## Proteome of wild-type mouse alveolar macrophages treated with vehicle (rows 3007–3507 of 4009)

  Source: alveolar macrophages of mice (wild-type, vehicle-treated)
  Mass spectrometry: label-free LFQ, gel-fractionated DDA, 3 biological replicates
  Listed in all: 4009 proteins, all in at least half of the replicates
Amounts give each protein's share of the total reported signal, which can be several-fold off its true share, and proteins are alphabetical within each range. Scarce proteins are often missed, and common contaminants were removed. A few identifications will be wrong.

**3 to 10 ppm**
  Phosphatidylserine lipase ABHD16A (Abhd16a)
  Active breakpoint cluster region-related protein (Abr)
  Angiotensin-converting enzyme (Ace)
  Disintegrin and metalloproteinase domain-containing protein 9 (Adam9)
  Arf-GAP with dual PH domain-containing protein 2 (Adap2)
  2-aminoethanethiol dioxygenase (Ado)
  Adenylosuccinate synthetase isozyme 1 (Adss1)
  1-acyl-sn-glycerol-3-phosphate acyltransferase alpha (Agpat1)
  S-adenosylhomocysteine hydrolase-like protein 1 (Ahcyl1)
  Interferon-inducible protein AIM2 (Aim2)
  A-kinase anchor protein 5 (Akap5)
  A-kinase anchor protein 8 (Akap8)
  A-kinase anchor protein 9 (Akap9)
  1,5-anhydro-D-fructose reductase (Akr1e2)
  RAC-beta serine/threonine-protein kinase (Akt2)
  Delta-aminolevulinic acid dehydratase (Alad)
  Chitobiosyldiphosphodolichol beta-mannosyltransferase (Alg1)
  E3 ubiquitin-protein ligase AMFR (Amfr)
  Ankyrin repeat and LEM domain-containing protein 2 (Ankle2)
  Ankyrin repeat domain-containing protein 17 (Ankrd17)
  Ankyrin repeat domain-containing protein 27 (Ankrd27)
  DCC-interacting protein 13-beta (Appl2)
  Arf-GAP with Rho-GAP domain, ANK repeat and PH domain-containing protein 1 (Arap1)
  ADP-ribosylation factor GTPase-activating protein 1 (Arfgap1)
  Rho guanine nucleotide exchange factor 1 (Arhgef1)
  ADP-ribosylation factor-like protein 5A (Arl5a)
  Sarcoplasmic/endoplasmic reticulum calcium ATPase regulator ARLN (Arln)
  Actin-related protein 2/3 complex subunit 1A (Arpc1a)
  Arpin (Arpin)
  Arylsulfatase A (Arsa)
  Set1/Ash2 histone methyltransferase complex subunit ASH2 (Ash2l)
  ATPase family AAA domain-containing protein 2 (Atad2)
  Cysteine protease ATG4B (Atg4b)
  Polyamine-transporting ATPase 13A3 (Atp13a3)
  ATP synthase F(0) complex subunit C1, mitochondrial (Atp5mc1/Atp5mc3/Atp5mc2)
  ATP synthase peripheral stalk subunit F6, mitochondrial (Atp5pf)
  Renin receptor (Atp6ap2)
  Transcriptional regulator ATRX (Atrx)
  Methylglutaconyl-CoA hydratase, mitochondrial (Auh)
  BAG family molecular chaperone regulator 1 (Bag1)
  Tyrosine-protein kinase BAZ1B (Baz1b)
  Pre-mRNA-splicing factor SPF27 (Bcas2)
  Branched-chain alpha-ketoacid dehydrogenase kinase (Bckdk)
  Bcl-2-related protein A1 (Bcl2a1)
  Bcl-2-like protein 13 (Bcl2l13)
  BET1 homolog (Bet1)
  Biogenesis of lysosome-related organelles complex 1 subunit 4 (Bloc1s4)
  BMP-2-inducible protein kinase (Bmp2k)
  Vesicle transport protein SEC20 (Bnip1)
  BolA-like protein 1 (Bola1)
  BLOC-1-related complex subunit 8 (Borcs8)
  Ribosome biogenesis protein BRX1 homolog (Brix1)
  Protein BRICK1 (Brk1)
  Calpain-15 (Capn15)
  Calpain-7 (Capn7)
  Caspase-3 (Casp3)
  Caspase-7 (Casp7)
  Caveolin-1 (Cav1)
  Chromobox protein homolog 5 (Cbx5)
  Coiled-coil domain-containing protein 124 (Ccdc124)
  Coiled-coil domain-containing protein 25 (Ccdc25)
  Protein Daple (Ccdc88c)
  Cyclin-Y (Ccny)
  Copper chaperone for superoxide dismutase (Ccs)
  Parafibromin (Cdc73)
  Cyclin-dependent kinase 1 (Cdk1)
  Cyclin-dependent kinase 14 (Cdk14)
  CDKN2A-interacting protein (Cdkn2aip)
  Chromodomain-helicase-DNA-binding protein 1 (Chd1)
  Chromodomain-helicase-DNA-binding protein 2 (Chd2)
  Chromodomain-helicase-DNA-binding protein 8 (Chd8)
  Calcium homeostasis endoplasmic reticulum protein (Cherp)
  Charged multivesicular body protein 5 (Chmp5)
  Charged multivesicular body protein 6 (Chmp6)
  Protein Churchill (Churc1)
  Probable cytosolic iron-sulfur protein assembly protein CIAO1 (Ciao1)
  Cytosolic iron-sulfur assembly component 3 (Ciao3)
  CLIP-associating protein 2 (Clasp2)
  Chloride channel CLIC-like protein 1 (Clcc1)
  CAP-Gly domain-containing linker protein 2 (Clip2)
  Calmin (Clmn)
  ATP-dependent Clp protease proteolytic subunit, mitochondrial (Clpp)
  Clathrin light chain B (Cltb)
  Clusterin (Clu)
  Nuclear envelope phosphatase-regulatory subunit 1 (Cnep1r1)
  CCR4-NOT transcription complex subunit 10 (Cnot10)
  CCR4-NOT transcription complex subunit 7 (Cnot7)
  CCR4-NOT transcription complex subunit 9 (Cnot9)
  Protein canopy homolog 4 (Cnpy4)
  Centriolin (Cntrl)
  Cytochrome c oxidase assembly factor 3 homolog, mitochondrial (Coa3)
  Cytochrome c oxidase assembly factor 7 (Coa7)
  Conserved oligomeric Golgi complex subunit 2 (Cog2)
  Conserved oligomeric Golgi complex subunit 3 (Cog3)
  Conserved oligomeric Golgi complex subunit 4 (Cog4)
  COP9 signalosome complex subunit 7b (Cops7b)
  NADPH-dependent 3-demethoxyubiquinone 3-hydroxylase, mitochondrial (Coq7)
  Cytochrome c oxidase assembly protein COX20, mitochondrial (Cox20)
  Copine-8 (Cpne8)
  Serine/threonine-protein phosphatase CPPED1 (Cpped1)
  Cleavage and polyadenylation specificity factor subunit 2 (Cpsf2)
  Complement component receptor 1-like protein (Cr1l)
  Cyclic AMP-responsive element-binding protein 1 (Creb1)
  Peroxisomal carnitine O-octanoyltransferase (Crot)
  Cullin-4A (Cul4a)
  Cytohesin-1 (Cyth1)
  Cytohesin-3 (Cyth3)
  Disheveled-associated activator of morphogenesis 1 (Daam1)
  Death-associated protein kinase 3 (Dapk3)
  DDB1- and CUL4-associated factor 7 (Dcaf7)
  Triacylglycerol hydrolase DDHD2 (Ddhd2)
  Probable ATP-dependent RNA helicase DDX27 (Ddx27)
  Diacylglycerol O-acyltransferase 1 (Dgat1)
  Diacylglycerol kinase zeta (Dgkz)
  Dihydroorotate dehydrogenase (quinone), mitochondrial (Dhodh)
  Polyprenol dehydrogenase (Dhrsx)
  ATP-dependent RNA helicase DHX30 (Dhx30)
  ATP-dependent DNA/RNA helicase DHX36 (Dhx36)
  Endoribonuclease Dicer (Dicer1)
  Divergent protein kinase domain 1A (Dipk1a)
  Disks large-associated protein 4 (Dlgap4)
  Dystrophin (Dmd)
  DnaJ homolog subfamily B member 1 (Dnajb1)
  DnaJ homolog subfamily B member 12 (Dnajb12)
  DnaJ homolog subfamily B member 6 (Dnajb6)
  DnaJ homolog subfamily C member 1 (Dnajc1)
  Mitochondrial import inner membrane translocase subunit TIM14 (Dnajc19)
  DnaJ homolog subfamily C member 9 (Dnajc9)
  Selenocysteine-specific elongation factor (Eefsec)
  Endonuclease/exonuclease/phosphatase family domain-containing protein 1 (Eepd1)
  Epidermal growth factor receptor (Egfr)
  Translation initiation factor eIF2B subunit alpha (Eif2b1)
  Eukaryotic translation initiation factor 4 gamma 3 (Eif4g3)
  Ribosomal RNA small subunit methyltransferase NEP1 (Emg1)
  Endonuclease domain-containing 1 protein (Endod1)
  Transcription and mRNA export factor ENY2 (Eny2)
  Mammalian ependymin-related protein 1 (Epdr1)
  Endoplasmic reticulum-Golgi intermediate compartment protein 3 (Ergic3)
  Erlin-1 (Erlin1)
  Protein EVI2B (Evi2b)
  Exocyst complex component 6 (Exoc6)
  Nuclease EXOG, mitochondrial (Exog)
  Exosome complex component RRP46 (Exosc5)
  Exosome complex component RRP43 (Exosc8)
  Junctional adhesion molecule A (F11r)
  Protein FAM118B (Fam118b)
  Protein FAM136A (Fam136a)
  Protein FAM210A (Fam210a)
  F-box/WD repeat-containing protein 11 (Fbxw11/Btrc)
  Low affinity immunoglobulin gamma Fc region receptor III (Fcgr3)
  Low affinity immunoglobulin gamma Fc region receptor III-A (Fcgr4)
  Adrenodoxin, mitochondrial (Fdx1)
  NADPH:adrenodoxin oxidoreductase, mitochondrial (Fdxr)
  Polyphosphoinositide phosphatase (Fig4)
  Pre-mRNA 3'-end-processing factor FIP1 (Fip1l1)
  Flotillin-2 (Flot2)
  Fibronectin type III domain-containing protein 3B (Fndc3b)
  Protein FRG1 (Frg1)
  FERM domain-containing protein 8 (Frmd8)
  FUN14 domain-containing protein 1 (Fundc1)
  GRB2-associated-binding protein 2 (Gab2)
  N-acetylgalactosaminyltransferase 7 (Galnt7)
  GTP cyclohydrolase 1 (Gch1)
  Lysophospholipase D GDPD1 (Gdpd1)
  Guided entry of tail-anchored proteins factor 1 (Get1)
  FAD-linked sulfhydryl oxidase ALR (Gfer)
  Ribosome-releasing factor 2, mitochondrial (Gfm2)
  Guanine nucleotide-binding protein G(I)/G(S)/G(O) subunit gamma-12 (Gng12)
  Guanine nucleotide-binding protein-like 1 (Gnl1)
  Glucosamine-6-phosphate deaminase 2 (Gnpda2)
  Glucosamine 6-phosphate N-acetyltransferase (Gnpnat1)
  Golgi membrane protein 1 (Golm1)
  Golgi phosphoprotein 3 (Golph3)
  Golgi phosphoprotein 3-like (Golph3l)
  Golgi-associated PDZ and coiled-coil motif-containing protein (Gopc)
  Golgi SNAP receptor complex member 1 (Gosr1)
  Golgi SNAP receptor complex member 2 (Gosr2)
  GRAM domain-containing protein 4 (Gramd4)
  Glyoxylate reductase/hydroxypyruvate reductase (Grhpr)
  G protein-coupled receptor kinase 6 (Grk6)
  GSK3B-interacting protein (Gskip)
  Glutathione S-transferase theta-2 (Gstt2)
  General transcription factor IIF subunit 1 (Gtf2f1)
  General transcription factor IIF subunit 2 (Gtf2f2)
  General transcription factor II-I (Gtf2i)
  General transcription factor 3C polypeptide 4 (Gtf3c4)
  GTP-binding protein 8 (Gtpbp8)
  Guanylate kinase (Guk1)
  H-2 class II histocompatibility antigen, E-S beta chain (H2-Eb1)
  H-2 class I histocompatibility antigen, K-B alpha chain (H2-K1)
  Histone acetyltransferase type B catalytic subunit (Hat1)
  5'-deoxynucleotidase HDDC2 (Hddc2)
  Hepatoma-derived growth factor-related protein 2 (Hdgfl2)
  Methyltransferase HEMK2 (Hemk2)
  Histidine-rich glycoprotein (Hrg)
  Iron-sulfur cluster co-chaperone protein HscB (Hscb)
  HSPB1-associated protein 1 (Hspbap1)
  17S U2 SnRNP complex component HTATSF1 (Htatsf1)
  Interferon-induced helicase C domain-containing protein 1 (Ifih1)
  Interferon-related developmental regulator 1 (Ifrd1)
  Immunoglobulin kappa constant (Igkc)
  Integrin-linked kinase-associated serine/threonine phosphatase 2C (Ilkap)
  U3 small nucleolar ribonucleoprotein protein IMP3 (Imp3)
  Type II inositol 1,4,5-trisphosphate 5-phosphatase (Inpp5b)
  Integrator complex subunit 7 (Ints7)
  Importin-11 (Ipo11)
  IQ motif and SEC7 domain-containing protein 1 (Iqsec1)
  Interferon regulatory factor 3 (Irf3)
  Isochorismatase domain-containing protein 2B (Isoc2b)
  E3 ubiquitin-protein ligase Itchy (Itch)
  Inter-alpha-trypsin inhibitor heavy chain H1 (Itih1)
  Inositol 1,4,5-trisphosphate-gated calcium channel ITPR1 (Itpr1)
  Protein jagunal homolog 1 (Jagn1)
  Jupiter microtubule associated homolog 2 (Jpt2)
  ER lumen protein-retaining receptor 2 (Kdelr2)
  Lysine-specific histone demethylase 1A (Kdm1a)
  3-ketodihydrosphingosine reductase (Kdsr)
  KIF-binding protein (Kifbp)
  Kinesin light chain 2 (Klc2)
  Kinesin light chain 4 (Klc4)
  Kelch domain-containing protein 4 (Klhdc4)
  Importin subunit alpha-5 (Kpna1)
  GTPase KRas (Kras)
  Glutathione S-transferase LANCL1 (Lancl1)
  La-related protein 4 (Larp4)
  Low density lipoprotein receptor adapter protein 1 (Ldlrap1)
  RNA polymerase-associated protein LEO1 (Leo1)
  Galectin-9 (Lgals9)
  Lon protease homolog 2, peroxisomal (Lonp2)
  Lysophosphatidylcholine acyltransferase 2 (Lpcat2)
  Leucine-rich repeat serine/threonine-protein kinase 2 (Lrrk2)
  U6 snRNA-associated Sm-like protein LSm1 (Lsm1)
  Transcription factor MafG (Mafg)
  Mannosyl-oligosaccharide 1,2-alpha-mannosidase IB (Man1a2)
  Alpha-mannosidase 2x (Man2a2)
  MAP kinase-activated protein kinase 2 (Mapkapk2)
  E3 ubiquitin-protein ligase MARCHF5 (Marchf5)
  Macrophage receptor MARCO (Marco)
  Meiosis regulator and mRNA stability factor 1 (Marf1)
  Methyl-CpG-binding domain protein 2 (Mbd2)
  Cell surface glycoprotein MUC18 (Mcam)
  eEF1A lysine and N-terminal methyltransferase (Mettl13)
  Lactadherin (Mfge8)
  Misshapen-like kinase 1 (Mink1)
  Corrinoid adenosyltransferase MMAB (Mmab)
  Macrophage metalloelastase (Mmp12)
  Myeloid cell nuclear differentiation antigen-like protein (Mndal)
  MORC family CW-type zinc finger protein 3 (Morc3)
  Mortality factor 4-like protein 1 (Morf4l1)
  3-mercaptopyruvate sulfurtransferase (Mpst)
  Mitochondrial inner membrane protein Mpv17 (Mpv17)
  Large ribosomal subunit protein uL18m (Mrpl18)
  Large ribosomal subunit protein bL27m (Mrpl27)
  Large ribosomal subunit protein bL28m (Mrpl28)
  Large ribosomal subunit protein mL46 (Mrpl46)
  Large ribosomal subunit protein mL48 (Mrpl48)
  Large ribosomal subunit protein mL49 (Mrpl49)
  Large ribosomal subunit protein mL55 (Mrpl55)
  Large ribosomal subunit protein mL62 (Mrpl58)
  Large ribosomal subunit protein bL9m (Mrpl9)
  Small ribosomal subunit protein uS11m (Mrps11)
  Small ribosomal subunit protein uS14m (Mrps14)
  Small ribosomal subunit protein uS15m (Mrps15)
  Small ribosomal subunit protein bS21m (Mrps21)
  Small ribosomal subunit protein bS6m (Mrps6)
  Small ribosomal subunit protein uS7m (Mrps7)
  Small ribosomal subunit protein uS9m (Mrps9)
  Ribosome-recycling factor, mitochondrial (Mrrf)
  Myocardin-related transcription factor B (Mrtfb)
  DNA mismatch repair protein Msh6 (Msh6)
  NADH-ubiquinone oxidoreductase chain 2 (mt-Nd2)
  Metastasis-associated protein MTA3 (Mta3)
  Translation initiation factor IF-2, mitochondrial (Mtif2)
  Myotubularin-related protein 10 (Mtmr10)
  Mitochondrial transcription rescue factor 1 (Mtres1)
  Myeloid differentiation primary response protein MyD88 (Myd88)
  Protein NATD1 (Natd1)
  ATP-dependent (S)-NAD(P)H-hydrate dehydratase (Naxd)
  Condensin complex subunit 1 (Ncapd2)
  Nuclear receptor corepressor 2 (Ncor2)
  NADH dehydrogenase [ubiquinone] 1 alpha subcomplex subunit 7 (Ndufa7)
  NADH dehydrogenase [ubiquinone] 1 alpha subcomplex assembly factor 3 (Ndufaf3)
  Serine/threonine-protein kinase Nek6 (Nek6)
  NF-kappa-B inhibitor beta (Nfkbib)
  60S ribosome subunit biogenesis protein NIP7 homolog (Nip7)
  H/ACA ribonucleoprotein complex subunit 3 (Nop10)
  Neuroplastin (Nptn)
  Glucocorticoid receptor (Nr3c1)
  NudC domain-containing protein 3 (Nudcd3)
  Tudor-interacting repair regulator protein (Nudt16l1)
  Nucleoporin Nup43 (Nup43)
  Nuclear pore complex protein Nup85 (Nup85)
  2'-5'-oligoadenylate synthase 1A (Oas1a)
  Opioid growth factor receptor (Ogfr)
  5-oxoprolinase (Oplah)
  Optineurin (Optn)
  ORM1-like protein 1 (Ormdl1)
  ORM1-like protein 3 (Ormdl3)
  Deubiquitinase OTUD6B (Otud6b)
  Ubiquitin thioesterase otulin (Otulin)
  Prolyl 4-hydroxylase subunit alpha-1 (P4ha1)
  RNA polymerase II-associated factor 1 homolog (Paf1)
  Presenilin-associated rhomboid-like protein, mitochondrial (Parl)
  InaD-like protein (Patj)
  PCI domain-containing protein 2 (Pcid2)
  mRNA (2'-O-methyladenosine-N(6)-)-methyltransferase (Pcif1)
  Ethanolamine-phosphate cytidylyltransferase (Pcyt2)
  Retinal rod rhodopsin-sensitive cGMP 3',5'-cyclic phosphodiesterase subunit delta (Pde6d)
  Peroxisomal targeting signal 1 receptor (Pex5)
  Prefoldin subunit 6 (Pfdn6)
  Serine/threonine-protein phosphatase PGAM5, mitochondrial (Pgam5)
  Geranylgeranyl transferase type-1 subunit beta (Pggt1b)
  Phosphorylase b kinase regulatory subunit alpha, liver isoform (Phka2)
  Phosphatidylinositol 3-kinase catalytic subunit type 3 (Pik3c3)
  Phosphatidylinositol 4,5-bisphosphate 3-kinase catalytic subunit delta isoform (Pik3cd)
  Phosphatidylinositol 4-phosphate 5-kinase type-1 gamma (Pip5k1c)
  Pirin (Pir)
  Plakophilin-1 (Pkp1)
  1-phosphatidylinositol 4,5-bisphosphate phosphodiesterase delta-1 (Plcd1)
  Inactive phospholipase C-like protein 2 (Plcl2)
  Phospholipid phosphatase 3 (Plpp3)
  Pyridoxine-5'-phosphate oxidase (Pnpo)
  GDP-fucose protein O-fucosyltransferase 1 (Pofut1)
  Polymerase delta-interacting protein 2 (Poldip2)
  DNA-directed RNA polymerase I subunit RPA1 (Polr1a)
  DNA-directed RNA polymerase II subunit RPB4 (Polr2d)
  Phosphopantothenate--cysteine ligase (Ppcs)
  Peptidyl-prolyl cis-trans isomerase G (Ppig)
  Protein phosphatase 1B (Ppm1b)
  Protein phosphatase inhibitor 2 (Ppp1r2)
  Nuclear inhibitor of protein phosphatase 1 (Ppp1r8)
  Serine/threonine-protein phosphatase 2A 56 kDa regulatory subunit epsilon isoform (Ppp2r5e)
  Serine/threonine-protein phosphatase 2B catalytic subunit beta isoform (Ppp3cb)
  Serine/threonine-protein phosphatase 4 catalytic subunit (Ppp4c)
  Peptidylprolyl isomerase domain and WD repeat-containing protein 1 (Ppwd1)
  Bone marrow proteoglycan (Prg2)
  5'-AMP-activated protein kinase subunit beta-1 (Prkab1)
  DNA-dependent protein kinase catalytic subunit (Prkdc)
  Interferon-inducible double-stranded RNA-dependent protein kinase activator A (Prkra)
  Serine/threonine-protein kinase PRP4 homolog (Prp4k)
  PH and SEC7 domain-containing protein 4 (Psd4)
  Gamma-secretase subunit PEN-2 (Psenen)
  N-acetyltaurine hydrolase (Pter)
  Prostaglandin F2 receptor negative regulator (Ptgfrn)
  Tyrosine-protein phosphatase non-receptor type 2 (Ptpn2)
  Tyrosine-protein phosphatase non-receptor type 7 (Ptpn7)
  Pseudouridylate synthase 1 homolog (Pus1)
  Periodic tryptophan protein 1 homolog (Pwp1)
  PX domain-containing protein kinase-like protein (Pxk)
  Pyrin and HIN domain-containing protein 1 (Pyhin1/Ifi214)
  Partner of Y14 and mago (Pym1)
  Uncharacterized protein CXorf38 homolog (Q8C5K5)
  Uncharacterized protein C11orf98 homolog (Q9D937)
  Ras-related protein Rab-27A (Rab27a)
  Ras-related protein Rab-7b (Rab7b)
  Prenylated Rab acceptor protein 1 (Rabac1)
  Rab GTPase-binding effector protein 1 (Rabep1)
  Rab5 GDP/GTP exchange factor (Rabgef1)
  Ran-binding protein 9 (Ranbp9)
  Ras-related protein Rap-2a (Rap2a)
  Ras association domain-containing protein 5 (Rassf5)
  Retinoblastoma-binding protein 5 (Rbbp5)
  Splicing factor 45 (Rbm17)
  Reticulocalbin-2 (Rcn2)
  Retinol dehydrogenase 14 (Rdh14)
  Proto-oncogene c-Rel (Rel)
  GTP-binding protein REM 1 (Rem1)
  Riboflavin kinase (Rfk)
  Regulator of cell cycle RGCC (Rgcc)
  Regulator of G-protein signaling 19 (Rgs19)
  Mitochondrial Rho GTPase 2 (Rhot2)
  Guanine nucleotide exchange factor subunit RIC1 (Ric1)
  Protein rogdi homolog (Rogdi)
  Replication protein A 32 kDa subunit (Rpa2)
  Regulatory-associated protein of mTOR (Rptor)
  RRP12-like protein (Rrp12)
  Protein RUFY3 (Rufy3)
  Runt-related transcription factor 1 (Runx1)
  RWD domain-containing protein 1 (Rwdd1)
  RWD domain-containing protein 4 (Rwdd4)
  Sterile alpha motif domain-containing protein 9-like (Samd9l)
  Protein SCO2 homolog, mitochondrial (Sco2)
  Secernin-3 (Scrn3)
  Succinate dehydrogenase assembly factor 2, mitochondrial (Sdhaf2)
  Selenoprotein K (Selenok)
  Protein adenylyltransferase SelO, mitochondrial (Selenoo)
  Small EDRK-rich factor 2 (Serf2)
  Histone-lysine N-methyltransferase SETD7 (Setd7)
  Splicing factor 3A subunit 2 (Sf3a2)
  Sigma non-opioid intracellular receptor 1 (Sigmar1)
  Paired amphipathic helix protein Sin3a (Sin3a)
  Solute carrier family 12 member 4 (Slc12a4)
  Solute carrier family 23 member 2 (Slc23a2)
  Equilibrative nucleoside transporter 1 (Slc29a1)
  Solute carrier family 2, facilitated glucose transporter member 1 (Slc2a1)
  Zinc transporter 7 (Slc30a7)
  Acetyl-coenzyme A transporter 1 (Slc33a1)
  Solute carrier family 35 member F6 (Slc35f6)
  Sodium bicarbonate cotransporter 3 (Slc4a7)
  SRA stem-loop-interacting RNA-binding protein, mitochondrial (Slirp)
  Mothers against decapentaplegic homolog 2 (Smad2)
  SWI/SNF-related matrix-associated actin-dependent regulator of chromatin subfamily B member 1 (Smarcb1)
  SWI/SNF complex subunit SMARCC1 (Smarcc1)
  SWI/SNF-related matrix-associated actin-dependent regulator of chromatin subfamily E member 1 (Smarce1)
  Guanine nucleotide exchange protein SMCR8 (Smcr8)
  Nonsense-mediated mRNA decay factor SMG8 (Smg8)
  Survival of motor neuron-related-splicing factor 30 (Smndc1)
  Protein-lysine N-trimethyltransferase SMYD5 (Smyd5)
  U1 small nuclear ribonucleoprotein C (Snrpc)
  Sorting nexin-24 (Snx24)
  Sorting nexin-30 (Snx30)
  Vinexin (Sorbs3)
  Sp110 nuclear body protein (Sp110)
  Transcription factor PU.1 (Spi1)
  Leukosialin (Spn)
  Signal peptide peptidase-like 2A (Sppl2a)
  Squalene monooxygenase (Sqle)
  Signal recognition particle 19 kDa protein (Srp19)
  SRSF protein kinase 2 (Srpk2)
  Serine/arginine-rich splicing factor 4 (Srsf4)
  RNA polymerase II subunit A C-terminal domain phosphatase SSU72 (Ssu72)
  Cohesin subunit SA-1 (Stag1)
  Signal transducing adapter molecule 1 (Stam)
  STAM-binding protein (Stambp)
  Signal transducer and activator of transcription 5A (Stat5a)
  Signal transducer and activator of transcription 5B (Stat5b)
  Serine/threonine-protein kinase 16 (Stk16)
  Syntaxin-6 (Stx6)
  Formylglycine-generating enzyme (Sumf1)
  Small ubiquitin-related modifier 1 (Sumo1)
  Surfeit locus protein 1 (Surf1)
  Nesprin-3 (Syne3)
  Synaptogyrin-1 (Syngr1)
  E3 ubiquitin-protein ligase synoviolin (Syvn1)
  TBC1 domain family member 10B (Tbc1d10b)
  F-box-like/WD repeat-containing protein TBL1XR1 (Tbl1xr1)
  Transducin beta-like protein 2 (Tbl2)
  THO complex subunit 5 homolog (Thoc5)
  THO complex subunit 7 homolog (Thoc7)
  tRNA (guanine(6)-N(2))-methyltransferase THUMP3 (Thumpd3)
  Mitochondrial import inner membrane translocase subunit Tim17-B (Timm17b)
  Mitochondrial import inner membrane translocase subunit Tim21 (Timm21)
  Mitochondrial import inner membrane translocase subunit Tim29 (Timm29)
  Mitochondrial import inner membrane translocase subunit Tim9 (Timm9)
  TIP41-like protein (Tiprl)
  Transmembrane and coiled-coil domain protein 3 (Tmcc3)
  Transmembrane emp24 domain-containing protein 3 (Tmed3)
  Transmembrane protein 104 (Tmem104)
  Complex I assembly factor TMEM126B, mitochondrial (Tmem126b)
  Transmembrane protein 245 (Tmem245)
  Transmembrane protein 268 (Tmem268)
  Mechanosensitive cation channel TMEM63A (Tmem63a)
  Transmembrane protein 65 (Tmem65)
  Protein O-mannosyl-transferase TMTC3 (Tmtc3)
  Target of EGR1 protein 1 (Toe1)
  Torsin-3A (Tor3a)
  EKC/KEOPS complex subunit Tp53rkb (Tp53rkb)
  Tripeptidyl-peptidase 2 (Tpp2)
  Tumor protein p63-regulated gene 1-like protein (Tprg1l)
  E3 ubiquitin-protein ligase TRIM32 (Trim32)
  E3 ubiquitin-protein ligase TRIM47 (Trim47)
  E3 ubiquitin-protein ligase TRIM56 (Trim56)
  tRNA (guanine(27)-N(2))-dimethyltransferase (Trmt1l)
  tRNA (guanine(37)-N(1))-methyltransferase (Trmt5)
  Tuberin (Tsc2)
  Tetratricopeptide repeat protein 1 (Ttc1)
  Tetratricopeptide repeat protein 38 (Ttc38)
  Transcription termination factor 2 (Ttf2)
  Gamma-tubulin complex component 3 (Tubgcp3)
  Dolichyl-diphosphooligosaccharide--protein glycosyltransferase subunit TUSC3 (Tusc3)
  Thioredoxin domain-containing protein 9 (Txndc9)
  Thioredoxin-like protein 4A (Txnl4a)
  Non-receptor tyrosine-protein kinase TYK2 (Tyk2)
  UDP-N-acetylhexosamine pyrophosphorylase (Uap1)
  Ubiquitin-conjugating enzyme E2 G2 (Ube2g2)
  Ubiquitin-conjugating enzyme E2 J1 (Ube2j1)
  Ubiquitin-conjugating enzyme E2 variant 2 (Ube2v2)
  Ubiquitin-protein ligase E3C (Ube3c)
  Ubiquitin-like protein 3 (Ubl3)
  Ubiquitin-like domain-containing CTD phosphatase 1 (Ublcp1)
  E3 ubiquitin-protein ligase UBR1 (Ubr1)
  UBX domain-containing protein 6 (Ubxn6)
  UDP-glucose 6-dehydrogenase (Ugdh)
  Regulator of nonsense transcripts 2 (Upf2)
  General vesicular transport factor p115 (Uso1)
  Ubiquitin carboxyl-terminal hydrolase 10 (Usp10)
  Ubiquitin carboxyl-terminal hydrolase 25 (Usp25)
  Guanine nucleotide exchange factor VAV3 (Vav3)
  Vacuolar ATPase assembly protein VMA12 (Vma12)
  Vacuole membrane protein 1 (Vmp1)
  Intermembrane lipid transfer protein VPS13A (Vps13a)
  Serine/threonine-protein kinase VRK2 (Vrk2)
  Wings apart-like protein homolog (Wapl)
  WD repeat-containing protein 26 (Wdr26)
  WD repeat-containing protein 37 (Wdr37)
  WD repeat-containing protein 41 (Wdr41)
  Protein YIF1A (Yif1a)
  Protein yippee-like 5 (Ypel5)
  3'-5' RNA helicase YTHDC2 (Ythdc2)
  YTH domain-containing family protein 2 (Ythdf2)
  Zinc finger protein 638 (Znf638)